DCTN2 Dynactin subunit 2 in Chlorocebus sabaeus [A0A0D9QXP5]

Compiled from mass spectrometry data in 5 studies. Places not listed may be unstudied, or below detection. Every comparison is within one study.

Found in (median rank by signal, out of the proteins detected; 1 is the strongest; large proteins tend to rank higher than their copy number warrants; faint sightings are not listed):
- COS-7 cells  #790 of 7900 (1 study)
- Vero E6 cells  #680 of 5100 (2 studies, 520 to 850)
- Vero E6 cells (Chlorocebus sabaeus with Severe acute respiratory syndrome coronavirus 2)  #840 of 4300 (4 studies, 690 to 870)